HEL-9 (Epididymis luminal protein 9), Homo sapiens [V9HVX6]

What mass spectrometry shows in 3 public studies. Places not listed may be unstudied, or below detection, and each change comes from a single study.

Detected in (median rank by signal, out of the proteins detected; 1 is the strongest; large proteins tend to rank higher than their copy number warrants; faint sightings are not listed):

coronary artery smooth muscle cells [#1200 of 4000 (1 study)]
blood platelets [#1300 of 4100 (1 study)]

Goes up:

interferon gamma (M1 polarisation) vs M-CSF-only control, in surface proteins of human monocyte-derived macrophages differentiated in culture from CD14+ blood monocytes: 2.2x (n=2)